Zinc finger protein 941 (Zfp941) in Mus musculus

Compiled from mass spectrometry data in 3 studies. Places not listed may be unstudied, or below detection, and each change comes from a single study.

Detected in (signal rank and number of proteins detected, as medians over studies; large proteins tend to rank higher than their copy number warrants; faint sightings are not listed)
brain	rank 5800 of 9900 (1 study)

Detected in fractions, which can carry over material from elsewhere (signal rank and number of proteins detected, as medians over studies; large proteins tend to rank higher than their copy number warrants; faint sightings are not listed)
embryonic stem cells, chromatin	rank 1400 of 7900 (1 study)

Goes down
GLP-1RA vs vehicle [hypothalamus of male diet-induced obese C57BL/6J mice]: 2.6× (n=5)
GLP-1RA/tesaglitazar conjugate vs vehicle [hypothalamus of male diet-induced obese C57BL/6J mice]: 2.4× (n=5)